## Protein abundance in undifferentiated wild-type mouse E14 embryonic stem cells (1 to 288 of 4903)

Wild-type mouse E14 embryonic stem cells were lysed whole and their proteins measured by label-free data-independent acquisition mass spectrometry. They served as the undifferentiated reference in a study of how the NF-κB target gene Tnfaip2 affects exit from pluripotency and lipid droplet formation during embryoid body differentiation.

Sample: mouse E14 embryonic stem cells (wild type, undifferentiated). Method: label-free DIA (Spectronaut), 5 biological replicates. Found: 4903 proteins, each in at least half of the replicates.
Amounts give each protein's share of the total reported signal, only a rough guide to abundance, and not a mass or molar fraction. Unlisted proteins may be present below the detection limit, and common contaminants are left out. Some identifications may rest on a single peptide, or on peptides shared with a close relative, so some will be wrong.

| rank | symbol | name | share (ppm) | seen in |
| --- | --- | --- | --- | --- |
| 1 | H4c1 | Histone H4 | 34000 | 5/5 |
| 2 | H2ac25/Hist1h2af/H2ac12/… | Histone H2A type 3 | 32000 | 5/5 |
| 3 | H3c1 | Histone H3.1 | 23000 | 5/5 |
| 4 | H2bc9/H2bc4 | Histone H2B type 1-H | 23000 | 5/5 |
| 5 | Actb | Actin, cytoplasmic 1 | 15000 | 5/5 |
| 6 | Hsp90ab1 | Heat shock protein HSP 90-beta | 14000 | 5/5 |
| 7 | Eef1a1 | Elongation factor 1-alpha 1 | 14000 | 5/5 |
| 8 | Gapdh | Glyceraldehyde-3-phosphate dehydrogenase | 12000 | 5/5 |
| 9 | Rps27a | Ubiquitin-ribosomal protein eS31 fusion protein | 8900 | 5/5 |
| 10 | Tuba1a | Tubulin alpha-1A chain | 8800 | 5/5 |
| 11 | Hspa8 | Heat shock cognate 71 kDa protein | 7300 | 5/5 |
| 12 | Ppia | Peptidyl-prolyl cis-trans isomerase A | 6800 | 5/5 |
| 13 | H1-3 | Histone H1.3 | 6100 | 5/5 |
| 14 | H1-5 | Histone H1.5 | 6000 | 5/5 |
| 15 | Tubb4a | Tubulin beta-4A chain | 5800 | 4/5 |
| 16 | Ptma | Prothymosin alpha | 5800 | 5/5 |
| 17 | Eno1 | Alpha-enolase | 5100 | 5/5 |
| 18 | Tubb4b | Tubulin beta-4B chain | 5000 | 5/5 |
| 19 | Ran | GTP-binding nuclear protein Ran | 4900 | 5/5 |
| 20 | Pkm | Pyruvate kinase PKM | 4800 | 5/5 |
| 21 | Hnrnpa2b1 | Heterogeneous nuclear ribonucleoproteins A2/B1 | 4500 | 5/5 |
| 22 | Hspe1 | 10 kDa heat shock protein, mitochondrial | 4400 | 5/5 |
| 23 | Rps3 | Small ribosomal subunit protein uS3 | 4200 | 5/5 |
| 24 | Rps13 | Small ribosomal subunit protein uS15 | 4100 | 5/5 |
| 25 | Rpl18 | Large ribosomal subunit protein eL18 | 4100 | 5/5 |
| 26 | Rps4x | Small ribosomal subunit protein eS4 | 3800 | 5/5 |
| 27 | Rpl27 | Large ribosomal subunit protein eL27 | 3800 | 5/5 |
| 28 | Hsp90aa1 | Heat shock protein HSP 90-alpha | 3700 | 5/5 |
| 29 | Eef1g | Elongation factor 1-gamma | 3600 | 5/5 |
| 30 | Cfl1 | Cofilin-1 | 3600 | 5/5 |
| 31 | Ncl | Nucleolin | 3500 | 5/5 |
| 32 | Rack1 | Small ribosomal subunit protein RACK1 | 3500 | 5/5 |
| 33 | Rpl27a | Large ribosomal subunit protein uL15 | 3500 | 5/5 |
| 34 | Rps9 | Small ribosomal subunit protein uS4 | 3400 | 5/5 |
| 35 | Npm1 | Nucleophosmin | 3400 | 5/5 |
| 36 | Prdx1 | Peroxiredoxin-1 | 3300 | 5/5 |
| 37 | Rpsa | Small ribosomal subunit protein uS2 | 3300 | 5/5 |
| 38 | H1-4 | Histone H1.4 | 3300 | 5/5 |
| 39 | Rpl6 | Large ribosomal subunit protein eL6 | 3300 | 5/5 |
| 40 | Slc25a5 | ADP/ATP translocase 2 | 3300 | 5/5 |
| 41 | Rps25 | Small ribosomal subunit protein eS25 | 3300 | 5/5 |
| 42 | Tubb5 | Tubulin beta-5 chain | 3200 | 5/5 |
| 43 | Rps14 | Small ribosomal subunit protein uS11 | 3200 | 5/5 |
| 44 | Rpl4 | Large ribosomal subunit protein uL4 | 3200 | 5/5 |
| 45 | Rps3a | Small ribosomal subunit protein eS1 | 3100 | 5/5 |
| 46 | Eif5a | Eukaryotic translation initiation factor 5A-1 | 3100 | 5/5 |
| 47 | Eef2 | Elongation factor 2 | 3100 | 5/5 |
| 48 | Hnrnpk | Heterogeneous nuclear ribonucleoprotein K | 3000 | 5/5 |
| 49 | Eif4a1 | Eukaryotic initiation factor 4A-I | 3000 | 5/5 |
| 50 | Hnrnpc | Heterogeneous nuclear ribonucleoproteins C1/C2 | 3000 | 5/5 |
| 51 | Rps18 | Small ribosomal subunit protein uS13 | 2900 | 5/5 |
| 52 | Cfap65 | Cilia- and flagella-associated protein 65 | 2900 | 5/5 |
| 53 | Rpl26 | Large ribosomal subunit protein uL24 | 2900 | 5/5 |
| 54 | Ldha | L-lactate dehydrogenase A chain | 2800 | 5/5 |
| 55 | Rps2 | Small ribosomal subunit protein uS5 | 2800 | 5/5 |
| 56 | Rps7 | Small ribosomal subunit protein eS7 | 2700 | 5/5 |
| 57 | Ywhab | 14-3-3 protein beta/alpha | 2700 | 5/5 |
| 58 | Rplp2 | Large ribosomal subunit protein P2 | 2700 | 5/5 |
| 59 | Rpl13 | Large ribosomal subunit protein eL13 | 2600 | 5/5 |
| 60 | Atp5f1b | ATP synthase F(1) complex catalytic subunit beta, mitochondrial | 2600 | 5/5 |
| 61 | Rps16 | Small ribosomal subunit protein uS9 | 2600 | 5/5 |
| 62 | Trim28 | Transcription intermediary factor 1-beta | 2500 | 5/5 |
| 63 | Rpl7a | Large ribosomal subunit protein eL8 | 2500 | 5/5 |
| 64 | Rpl31 | Large ribosomal subunit protein eL31 | 2500 | 5/5 |
| 65 | Hnrnpa1 | Heterogeneous nuclear ribonucleoprotein A1 | 2500 | 5/5 |
| 66 | Rps19 | Small ribosomal subunit protein eS19 | 2500 | 5/5 |
| 67 | Rpl22 | Large ribosomal subunit protein eL22 | 2400 | 5/5 |
| 68 | Rpl13a | Large ribosomal subunit protein uL13 | 2300 | 5/5 |
| 69 | Rps15a | Small ribosomal subunit protein uS8 | 2300 | 5/5 |
| 70 | Hnrnpf | Heterogeneous nuclear ribonucleoprotein F | 2300 | 5/5 |
| 71 | Rpl15 | Large ribosomal subunit protein eL15 | 2300 | 5/5 |
| 72 | Rpl7 | Large ribosomal subunit protein uL30 | 2300 | 5/5 |
| 73 | Hspd1 | 60 kDa heat shock protein, mitochondrial | 2200 | 5/5 |
| 74 | Rpl8 | Large ribosomal subunit protein uL2 | 2200 | 5/5 |
| 75 | Hnrnpu | Heterogeneous nuclear ribonucleoprotein U | 2200 | 5/5 |
| 76 | Eef1b | Elongation factor 1-beta | 2100 | 5/5 |
| 77 | Cct8 | T-complex protein 1 subunit theta | 2100 | 5/5 |
| 78 | Sod1 | Superoxide dismutase [Cu-Zn] | 2100 | 5/5 |
| 79 | Rps8 | Small ribosomal subunit protein eS8 | 2100 | 5/5 |
| 80 | Hnrnpa3 | Heterogeneous nuclear ribonucleoprotein A3 | 2000 | 5/5 |
| 81 | Rpl17 | Large ribosomal subunit protein uL22 | 2000 | 5/5 |
| 82 | Rpl35a | Large ribosomal subunit protein eL33 | 2000 | 5/5 |
| 83 | Rpl10a | Large ribosomal subunit protein uL1 | 2000 | 5/5 |
| 84 | Rps10 | Small ribosomal subunit protein eS10 | 2000 | 5/5 |
| 85 | Rpl14 | Large ribosomal subunit protein eL14 | 1900 | 5/5 |
| 86 | Rps6 | Small ribosomal subunit protein eS6 | 1900 | 5/5 |
| 87 | Nme2 | Nucleoside diphosphate kinase B | 1900 | 5/5 |
| 88 | Rpl12 | Large ribosomal subunit protein uL11 | 1900 | 5/5 |
| 89 | Rplp0 | Large ribosomal subunit protein uL10 | 1800 | 5/5 |
| 90 | Hmgb2 | High mobility group protein B2 | 1800 | 5/5 |
| 91 | Set | Protein SET | 1800 | 5/5 |
| 92 | Rpl35 | Large ribosomal subunit protein uL29 | 1800 | 5/5 |
| 93 | Rpl38 | Large ribosomal subunit protein eL38 | 1800 | 5/5 |
| 94 | Rpl19 | Large ribosomal subunit protein eL19 | 1800 | 5/5 |
| 95 | H2az1/H2az2 | Histone H2A.Z | 1800 | 5/5 |
| 96 | Rpl23 | Large ribosomal subunit protein uL14 | 1800 | 5/5 |
| 97 | Atp5f1a | ATP synthase F(1) complex subunit alpha, mitochondrial | 1700 | 5/5 |
| 98 | Hspb1 | Heat shock protein beta-1 | 1700 | 5/5 |
| 99 | Pabpc1 | Polyadenylate-binding protein 1 | 1700 | 5/5 |
| 100 | Ddx39b | Spliceosome RNA helicase Ddx39b | 1700 | 5/5 |
| 101 | Pfn1 | Profilin-1 | 1700 | 5/5 |
| 102 | Ywhaz | 14-3-3 protein zeta/delta | 1700 | 5/5 |
| 103 | Rps11 | Small ribosomal subunit protein uS17 | 1700 | 5/5 |
| 104 | Tubb2a | Tubulin beta-2A chain | 1700 | 5/5 |
| 105 | Nup85 | Nuclear pore complex protein Nup85 | 1600 | 5/5 |
| 106 | Rps28 | Small ribosomal subunit protein eS28 | 1600 | 5/5 |
| 107 | Eftud2 | 116 kDa U5 small nuclear ribonucleoprotein component | 1500 | 5/5 |
| 108 | Rplp1 | Large ribosomal subunit protein P1 | 1500 | 5/5 |
| 109 | Prdx2 | Peroxiredoxin-2 | 1500 | 5/5 |
| 110 | Ddx5 | Probable ATP-dependent RNA helicase DDX5 | 1500 | 5/5 |
| 111 | Akr1b1 | Aldo-keto reductase family 1 member B1 | 1500 | 5/5 |
| 112 | Rpl3 | Large ribosomal subunit protein uL3 | 1400 | 5/5 |
| 113 | Hnrnpd | Heterogeneous nuclear ribonucleoprotein D0 | 1400 | 5/5 |
| 114 | Rpl24 | Large ribosomal subunit protein eL24 | 1400 | 5/5 |
| 115 | Atp1a2 | Sodium/potassium-transporting ATPase subunit alpha-2 | 1400 | 5/5 |
| 116 | Rpl18a | Large ribosomal subunit protein eL20 | 1400 | 5/5 |
| 117 | Vim | Vimentin | 1400 | 5/5 |
| 118 | Tuba4a | Tubulin alpha-4A chain | 1400 | 5/5 |
| 119 | Fus | RNA-binding protein FUS | 1400 | 5/5 |
| 120 | Rps26 | Small ribosomal subunit protein eS26 | 1300 | 5/5 |
| 121 | Calr | Calreticulin | 1300 | 5/5 |
| 122 | Mdh2 | Malate dehydrogenase, mitochondrial | 1300 | 5/5 |
| 123 | Hsp90b1 | Endoplasmin | 1300 | 5/5 |
| 124 | Ca2 | Carbonic anhydrase 2 | 1300 | 5/5 |
| 125 | Mif | Macrophage migration inhibitory factor | 1300 | 5/5 |
| 126 | Lmnb1 | Lamin-B1 | 1300 | 5/5 |
| 127 | Txn | Thioredoxin | 1300 | 5/5 |
| 128 | Aldoa | Fructose-bisphosphate aldolase A | 1300 | 5/5 |
| 129 | Rpl11 | Large ribosomal subunit protein uL5 | 1300 | 5/5 |
| 130 | Mpp2 | MAGUK p55 subfamily member 2 | 1300 | 5/5 |
| 131 | Eef1d | Elongation factor 1-delta | 1300 | 5/5 |
| 132 | Pcna | Proliferating cell nuclear antigen | 1300 | 5/5 |
| 133 | Cct6a | T-complex protein 1 subunit zeta | 1200 | 5/5 |
| 134 | Srsf3 | Serine/arginine-rich splicing factor 3 | 1200 | 5/5 |
| 135 | Cct4 | T-complex protein 1 subunit delta | 1200 | 5/5 |
| 136 | Pgam1 | Phosphoglycerate mutase 1 | 1200 | 5/5 |
| 137 | Actc1 | Actin, alpha cardiac muscle 1 | 1200 | 5/5 |
| 138 | Rcc2 | Protein RCC2 | 1200 | 5/5 |
| 139 | Rpl28 | Large ribosomal subunit protein eL28 | 1200 | 5/5 |
| 140 | Rpl34 | Large ribosomal subunit protein eL34 | 1200 | 5/5 |
| 141 | Rps20 | Small ribosomal subunit protein uS10 | 1200 | 5/5 |
| 142 | Tdh | L-threonine 3-dehydrogenase, mitochondrial | 1200 | 5/5 |
| 143 | Pdia3 | Protein disulfide-isomerase A3 | 1200 | 5/5 |
| 144 | Cct2 | T-complex protein 1 subunit beta | 1200 | 5/5 |
| 145 | H1-1 | Histone H1.1 | 1200 | 5/5 |
| 146 | Vdac1 | Non-selective voltage-gated ion channel VDAC1 | 1200 | 5/5 |
| 147 | Tkt | Transketolase | 1200 | 5/5 |
| 148 | Mocs3 | Adenylyltransferase and sulfurtransferase MOCS3 | 1200 | 5/5 |
| 149 | Ywhae | 14-3-3 protein epsilon | 1100 | 5/5 |
| 150 | Luzp1 | Leucine zipper protein 1 | 1100 | 5/5 |
| 151 | Slc25a3 | Solute carrier family 25 member 3 | 1100 | 5/5 |
| 152 | Ddx21 | Nucleolar RNA helicase 2 | 1100 | 5/5 |
| 153 | Rpl5 | Large ribosomal subunit protein uL18 | 1100 | 5/5 |
| 154 | Pa2g4 | Proliferation-associated protein 2G4 | 1100 | 5/5 |
| 155 | Ahcy | Adenosylhomocysteinase | 1100 | 5/5 |
| 156 | Eif4g3 | Eukaryotic translation initiation factor 4 gamma 3 | 1100 | 5/5 |
| 157 | Cct3 | T-complex protein 1 subunit gamma | 1100 | 5/5 |
| 158 | Rbmx | RNA-binding motif protein, X chromosome | 1100 | 5/5 |
| 159 | Stip1 | Stress-induced-phosphoprotein 1 | 1100 | 5/5 |
| 160 | Tcp1 | T-complex protein 1 subunit alpha | 1100 | 5/5 |
| 161 | Rtn1 | Reticulon-1 | 1100 | 5/5 |
| 162 | Pcbp2 | Poly(rC)-binding protein 2 | 1100 | 5/5 |
| 163 | Nasp | Nuclear autoantigenic sperm protein | 1100 | 5/5 |
| 164 | Rps5 | Small ribosomal subunit protein uS7 | 1100 | 5/5 |
| 165 | Dock7 | Dedicator of cytokinesis protein 7 | 1100 | 5/5 |
| 166 | Nap1l1 | Nucleosome assembly protein 1-like 1 | 1100 | 5/5 |
| 167 | Tpt1 | Translationally-controlled tumor protein | 1100 | 5/5 |
| 168 | Hspa9 | Stress-70 protein, mitochondrial | 1000 | 5/5 |
| 169 | Tmsb10 | Thymosin beta-10 | 1000 | 5/5 |
| 170 | Vcp | Transitional endoplasmic reticulum ATPase | 1000 | 5/5 |
| 171 | Rpl30 | Large ribosomal subunit protein eL30 | 1000 | 5/5 |
| 172 | Rps24 | Small ribosomal subunit protein eS24 | 1000 | 5/5 |
| 173 | Hspa5 | Endoplasmic reticulum chaperone BiP | 1000 | 5/5 |
| 174 | Rbbp4 | Histone-binding protein RBBP4 | 1000 | 5/5 |
| 175 | Calm1 | Calmodulin | 1000 | 5/5 |
| 176 | Sfpq | Splicing factor, proline- and glutamine-rich | 1000 | 5/5 |
| 177 | Rps23 | Small ribosomal subunit protein uS12 | 1000 | 5/5 |
| 178 | Tpm3 | Tropomyosin alpha-3 chain | 1000 | 5/5 |
| 179 | Ranbp1 | Ran-specific GTPase-activating protein | 1000 | 5/5 |
| 180 | Ddx3x | ATP-dependent RNA helicase DDX3X | 1000 | 5/5 |
| 181 | Prmt1 | Protein arginine N-methyltransferase 1 | 990 | 5/5 |
| 182 | Anp32b | Acidic leucine-rich nuclear phosphoprotein 32 family member B | 980 | 5/5 |
| 183 | Rps12 | Small ribosomal subunit protein eS12 | 970 | 5/5 |
| 184 | Srsf2 | Serine/arginine-rich splicing factor 2 | 970 | 5/5 |
| 185 | H1-2 | Histone H1.2 | 960 | 5/5 |
| 186 | Pebp1 | Phosphatidylethanolamine-binding protein 1 | 960 | 5/5 |
| 187 | Rpl21 | Large ribosomal subunit protein eL21 | 960 | 5/5 |
| 188 | Hspa4 | Heat shock 70 kDa protein 4 | 960 | 5/5 |
| 189 | Sfn | 14-3-3 protein sigma | 960 | 5/5 |
| 190 | Ywhaq | 14-3-3 protein theta | 950 | 5/5 |
| 191 | Erh | Enhancer of rudimentary homolog | 950 | 5/5 |
| 192 | Impdh2 | Inosine-5'-monophosphate dehydrogenase 2 | 950 | 5/5 |
| 193 | Rpl9 | Large ribosomal subunit protein uL6 | 950 | 5/5 |
| 194 | Pcbp1 | Poly(rC)-binding protein 1 | 940 | 5/5 |
| 195 | Ywhag | 14-3-3 protein gamma | 930 | 5/5 |
| 196 | Rdx | Radixin | 920 | 5/5 |
| 197 | Rpl23a | Large ribosomal subunit protein uL23 | 920 | 5/5 |
| 198 | Sumo3 | Small ubiquitin-related modifier 3 | 910 | 5/5 |
| 199 | Snrpd3 | Small nuclear ribonucleoprotein Sm D3 | 900 | 5/5 |
| 200 | Mybbp1a | Myb-binding protein 1A | 900 | 5/5 |
| 201 | Hnrnph1 | Heterogeneous nuclear ribonucleoprotein H | 890 | 5/5 |
| 202 | Eppk1 | Epiplakin | 890 | 5/5 |
| 203 | Anp32a | Acidic leucine-rich nuclear phosphoprotein 32 family member A | 880 | 5/5 |
| 204 | Snu13 | NHP2-like protein 1 | 880 | 5/5 |
| 205 | Phb1 | Prohibitin 1 | 880 | 5/5 |
| 206 | Phb2 | Prohibitin-2 | 860 | 5/5 |
| 207 | Pgk1 | Phosphoglycerate kinase 1 | 850 | 5/5 |
| 208 | Mcm3 | DNA replication licensing factor MCM3 | 850 | 5/5 |
| 209 | Vdac2 | Non-selective voltage-gated ion channel VDAC2 | 840 | 5/5 |
| 210 | G3bp2 | Ras GTPase-activating protein-binding protein 2 | 840 | 5/5 |
| 211 | Prdx4 | Peroxiredoxin-4 | 830 | 5/5 |
| 212 | Fau | Ubiquitin-like FUBI-ribosomal protein eS30 fusion protein | 830 | 5/5 |
| 213 | Eif2s1 | Eukaryotic translation initiation factor 2 subunit 1 | 820 | 5/5 |
| 214 | Naca | Nascent polypeptide-associated complex subunit alpha, muscle-specific form | 820 | 5/5 |
| 215 | Gsta4 | Glutathione S-transferase A4 | 820 | 5/5 |
| 216 | Pex3 | Peroxisomal biogenesis factor 3 | 810 | 5/5 |
| 217 | Bbs4 | BBSome complex member BBS4 | 800 | 5/5 |
| 218 | Cct5 | T-complex protein 1 subunit epsilon | 800 | 5/5 |
| 219 | Rps21 | Small ribosomal subunit protein eS21 | 800 | 5/5 |
| 220 | Cox4i1 | Cytochrome c oxidase subunit 4 isoform 1, mitochondrial | 790 | 5/5 |
| 221 | Marcksl1 | MARCKS-related protein | 780 | 5/5 |
| 222 | Nono | Non-POU domain-containing octamer-binding protein | 770 | 5/5 |
| 223 | Cox5a | Cytochrome c oxidase subunit 5A, mitochondrial | 770 | 5/5 |
| 224 | Ap3b1 | AP-3 complex subunit beta-1 | 770 | 5/5 |
| 225 | Cct7 | T-complex protein 1 subunit eta | 760 | 5/5 |
| 226 | Rps17 | Small ribosomal subunit protein eS17 | 750 | 5/5 |
| 227 | Aprt | Adenine phosphoribosyltransferase | 750 | 5/5 |
| 228 | Ipo5 | Importin-5 | 750 | 5/5 |
| 229 | Tpm1 | Tropomyosin alpha-1 chain | 740 | 5/5 |
| 230 | Hnrnpab | Heterogeneous nuclear ribonucleoprotein A/B | 740 | 5/5 |
| 231 | Srsf4 | Serine/arginine-rich splicing factor 4 | 740 | 5/5 |
| 232 | Rpl10l | Large ribosomal subunit protein uL16-like | 740 | 5/5 |
| 233 | Arf1 | ADP-ribosylation factor 1 | 730 | 5/5 |
| 234 | Tardbp | TAR DNA-binding protein 43 | 730 | 5/5 |
| 235 | Ube2v1 | Ubiquitin-conjugating enzyme E2 variant 1 | 730 | 5/5 |
| 236 | Fbll1 | RNA 2'-O-methyltransferase FBLL1 | 720 | 5/5 |
| 237 | Srm | Spermidine synthase | 720 | 5/5 |
| 238 | Mthfd1 | C-1-tetrahydrofolate synthase, cytoplasmic | 720 | 5/5 |
| 239 | Srsf7 | Serine/arginine-rich splicing factor 7 | 720 | 5/5 |
| 240 | Hnrnpm | Heterogeneous nuclear ribonucleoprotein M | 720 | 5/5 |
| 241 | Cltc | Clathrin heavy chain 1 | 710 | 5/5 |
| 242 | Serbp1 | SERPINE1 mRNA-binding protein 1 | 710 | 5/5 |
| 243 | Ube2n | Ubiquitin-conjugating enzyme E2 N | 710 | 5/5 |
| 244 | Lrrc59 | Leucine-rich repeat-containing protein 59 | 700 | 5/5 |
| 245 | Caprin1 | Caprin-1 | 700 | 5/5 |
| 246 | Nlrp12 | NACHT, LRR and PYD domains-containing protein 12 | 700 | 5/5 |
| 247 | Tmpo | Lamina-associated polypeptide 2, isoforms alpha/zeta | 700 | 5/5 |
| 248 | Cnn3 | Calponin-3 | 690 | 5/5 |
| 249 | Actn1 | Alpha-actinin-1 | 690 | 5/5 |
| 250 | Tubb1 | Tubulin beta-1 chain | 690 | 4/5 |
| 251 | Sacs | Sacsin | 680 | 5/5 |
| 252 | Mtco2 | Cytochrome c oxidase subunit 2 | 680 | 5/5 |
| 253 | Hint1 | Adenosine 5'-monophosphoramidase HINT1 | 670 | 5/5 |
| 254 | Mdh1 | Malate dehydrogenase, cytoplasmic | 670 | 5/5 |
| 255 | Atic | Bifunctional purine biosynthesis protein ATIC | 660 | 5/5 |
| 256 | Gdi2 | Rab GDP dissociation inhibitor beta | 660 | 5/5 |
| 257 | Ckb | Creatine kinase B-type | 660 | 5/5 |
| 258 | Npm3 | Nucleoplasmin-3 | 660 | 5/5 |
| 259 | St13 | Hsc70-interacting protein | 650 | 5/5 |
| 260 | Igf2bp1 | Insulin-like growth factor 2 mRNA-binding protein 1 | 650 | 5/5 |
| 261 | Hnrnpdl | Heterogeneous nuclear ribonucleoprotein D-like | 650 | 5/5 |
| 262 | Rps27 | Small ribosomal subunit protein eS27 | 640 | 5/5 |
| 263 | Rpl29 | Large ribosomal subunit protein eL29 | 640 | 5/5 |
| 264 | Elavl1 | ELAV-like protein 1 | 630 | 5/5 |
| 265 | Rab8a | Ras-related protein Rab-8A | 630 | 5/5 |
| 266 | Ptbp1 | Polypyrimidine tract-binding protein 1 | 630 | 5/5 |
| 267 | Eif2s2 | Eukaryotic translation initiation factor 2 subunit 2 | 630 | 5/5 |
| 268 | Aldh2 | Aldehyde dehydrogenase, mitochondrial | 630 | 5/5 |
| 269 | Ybx1 | Y-box-binding protein 1 | 620 | 5/5 |
| 270 | Ppid | Peptidyl-prolyl cis-trans isomerase D | 620 | 5/5 |
| 271 | Glud1 | Glutamate dehydrogenase 1, mitochondrial | 620 | 5/5 |
| 272 | Rps15 | Small ribosomal subunit protein uS19 | 620 | 5/5 |
| 273 | Rps27l | Small ribosomal subunit protein eS27-like | 620 | 5/5 |
| 274 | Paics | Bifunctional phosphoribosylaminoimidazole carboxylase/phosphoribosylaminoimidazole succinocarboxamide synthetase | 610 | 5/5 |
| 275 | Tgfb1 | Transforming growth factor beta-1 proprotein | 610 | 5/5 |
| 276 | Ctbs | Di-N-acetylchitobiase | 610 | 5/5 |
| 277 | G3bp1 | Ras GTPase-activating protein-binding protein 1 | 610 | 5/5 |
| 278 | Rab6a | Ras-related protein Rab-6A | 610 | 5/5 |
| 279 | Utf1 | Undifferentiated embryonic cell transcription factor 1 | 610 | 5/5 |
| 280 | Arap1 | Arf-GAP with Rho-GAP domain, ANK repeat and PH domain-containing protein 1 | 610 | 5/5 |
| 281 | Ruvbl2 | RuvB-like 2 | 600 | 5/5 |
| 282 | Got1 | Aspartate aminotransferase, cytoplasmic | 600 | 5/5 |
| 283 | Canx | Calnexin | 600 | 5/5 |
| 284 | Ywhah | 14-3-3 protein eta | 600 | 5/5 |
| 285 | Lap3 | Cytosol aminopeptidase | 600 | 5/5 |
| 286 | Kpnb1 | Importin subunit beta-1 | 600 | 5/5 |
| 287 | Top2a | DNA topoisomerase 2-alpha | 600 | 5/5 |
| 288 | Fbl | rRNA 2'-O-methyltransferase fibrillarin | 590 | 5/5 |

Core histones are the most abundant proteins, as expected for cells with a large nucleus and little cytoplasm. They are followed by actin, tubulins, chaperones, translation elongation factors, glycolytic enzymes and ribosomal proteins, reflecting rapid growth and protein synthesis.